== Arabidopsis thaliana FER (Receptor-like protein kinase FERONIA) ==

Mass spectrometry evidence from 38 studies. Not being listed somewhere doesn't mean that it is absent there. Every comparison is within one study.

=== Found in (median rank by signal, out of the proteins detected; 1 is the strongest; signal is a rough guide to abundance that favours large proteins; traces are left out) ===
seed | no. 1800 of 7800 (1 study)
root | no. 1700 of 5700 (6 studies, 920 to 3600)
cell suspension culture | no. 1800 of 4800 (1 study)
cultured cells | no. 1900 of 5100 (2 studies, 1400 to 2400)
leaf epidermis | no. 1700 of 3700 (1 study)
shoot | no. 2100 of 5200 (4 studies, 1500 to 2500)
seedling | no. 2000 of 4900 (10 studies, middle half 1700 to 2200)
dry seed | no. 1600 of 2800 (1 study)
leaf epidermis (Arabidopsis thaliana with Fusarium graminearum) | no. 1800 of 3600 (1 study)
leaf | no. 2000 of 3100 (3 studies, 1500 to 2600)
whole plant | no. 2700 of 4600 (5 studies, 1800 to 3300)

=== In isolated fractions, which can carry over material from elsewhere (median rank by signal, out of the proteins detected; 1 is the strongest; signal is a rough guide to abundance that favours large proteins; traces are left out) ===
root, plasma membrane | no. 210 of 4800 (1 study)
cultured cells, clathrin-coated vesicles | no. 210 of 3400 (1 study)
seed, polysomes | no. 1300 of 5300 (1 study)

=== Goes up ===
rof1 rof2 double mutant Arabidopsis thaliana seedlings vs wild-type Arabidopsis thaliana seedlings; rof1 rof2 double mutant vs wild type, both at 22 °C: 1.8x (n=3)
Arabidopsis thaliana plants; nitrogen starvation vs control with nitrogen, in atg8 nine-gene mutant: 1.6x (n=4)

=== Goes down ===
whole seedlings of Arabidopsis thaliana Col-0 grown 3 days in the dark; 24 h white light vs 0 h (etiolated): 1.8x (n=3)
whole seedlings of Arabidopsis thaliana Col-0 grown 3 days in the dark; 48 h white light vs 0 h (etiolated): 2x (n=3)
whole seedlings of Arabidopsis thaliana Col-0 grown 3 days in the dark; 72 h white light vs 0 h (etiolated): 2x (n=3)
whole seedlings of Arabidopsis thaliana Col-0 grown 3 days in the dark; 96 h white light vs 0 h (etiolated): 1.8x (n=3)
Arabidopsis thaliana Col-0 plants; carbon starvation vs control with carbon: 3.1x (n=4)
Arabidopsis thaliana plants; carbon starvation vs control with carbon, in atg5 knockout: 1.6x (n=4)
Arabidopsis thaliana plants; carbon starvation vs control with carbon, in atg7 knockout: quantified only in atg7 control (n=4)

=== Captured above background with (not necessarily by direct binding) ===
anti-GFP pull-downs from rosettes of 5-week-old Arabidopsis thaliana Col-0 plants; FER-GFP pull-down vs Lti6b-GFP pull-down, untreated: 410x (n=4)
anti-GFP pull-downs from rosettes of 5-week-old Arabidopsis thaliana Col-0 plants; FER-GFP pull-down vs Lti6b-GFP pull-down, both infected with powdery mildew: 1300x (n=4)
anti-GFP pull-downs from rosettes of 5-week-old Arabidopsis thaliana Col-0 plants; FER-GFP pull-down vs Lti6b-GFP pull-down, both Silwet mock treated: 1700x (n=4)
click-enriched newly synthesized proteins from Arabidopsis thaliana seedlings; AHA-labelled click enrichment vs no-AHA control: 2.5x (n=4)
streptavidin pull-downs from biotin-treated rhm1-1 mutant seedlings expressing TurboID-YFP-LTI6b vs streptavidin pull-downs from biotin-treated rhm1-1 mutant seedlings without TurboID construct; TurboID-YFP-LTI6b pull-down vs untagged rhm1-1 background: 27x (n=3)
streptavidin pull-downs from 7-day-old Arabidopsis thaliana seedlings expressing TurboID-Venus-ROP6 vs streptavidin pull-downs from 7-day-old Arabidopsis thaliana seedlings expressing TurboID-YFP; TurboID-ROP6 pull-down vs TurboID-YFP alone, both mock-treated: quantified only in ROP6 mock (n=3)
streptavidin pull-downs from 7-day-old Arabidopsis thaliana seedlings expressing TurboID-Venus-ROP6 vs streptavidin pull-downs from 7-day-old Arabidopsis thaliana seedlings expressing TurboID-YFP; TurboID-ROP6 pull-down vs TurboID-YFP alone, both IAA-treated: 21x (n=3)
miniTurbo proximity-labelling pull-downs from Arabidopsis thaliana seedlings; NRL5-miniTurbo pull-down vs promoter-only YFP-miniTurbo, both on control plates: 3.3x (n=6)
miniTurbo proximity-labelling pull-downs from Arabidopsis thaliana seedlings; NRL5-miniTurbo pull-down vs promoter-only YFP-miniTurbo, both under low water potential: 3.4x (n=4)
miniTurbo proximity-labelling pull-downs from Arabidopsis thaliana seedlings; NRL5 P335L-miniTurbo pull-down vs promoter-only YFP-miniTurbo, both on control plates: 3.1x (n=6)

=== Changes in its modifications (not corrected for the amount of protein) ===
K672 ubiquitination (K-ε-GG) (Q9SCZ4): 10-day-old Arabidopsis thaliana seedlings; dexamethasone (10 µM, 6 h, VND7 induction) vs mock, in VND7-VP16-GR line: 1.7x lower (n=4)
K846 ubiquitination (K-ε-GG) (Q9SCZ4): 10-day-old Arabidopsis thaliana seedlings; dexamethasone (10 µM, 6 h, VND7 induction) vs mock, in VND7-VP16-GR line: 1.7x higher (n=4)